**PNP, Purine nucleoside phosphorylase in Cavia porcellus**

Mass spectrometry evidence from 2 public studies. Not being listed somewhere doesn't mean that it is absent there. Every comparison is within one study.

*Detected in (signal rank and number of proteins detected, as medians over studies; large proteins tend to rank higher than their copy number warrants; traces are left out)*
• cochlea [rank 21 of 1300 (1 study)]
• choroid [rank 150 of 6700 (1 study)]
• sclera [rank 200 of 6100 (1 study)]
• retina [rank 460 of 6600 (1 study)]